Title: HACD3, Very-long-chain (3R)-3-hydroxyacyl-CoA dehydratase in Gallus gallus

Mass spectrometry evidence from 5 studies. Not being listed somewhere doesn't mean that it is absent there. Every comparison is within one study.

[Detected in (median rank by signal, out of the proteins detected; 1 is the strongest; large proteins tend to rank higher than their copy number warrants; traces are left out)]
- liver; rank 1500 of 5300 (1 study)
- brain; rank 2500 of 6300 (1 study)
- DT40 cells; rank 3400 of 5100 (2 studies, 2600 to 4200)

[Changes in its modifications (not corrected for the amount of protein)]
- S114 phosphorylation (Q5ZM57): 4 h incubation at 37.8 °C vs diapause [chicken embryos (blastoderm)]: 1.9x higher (n=3)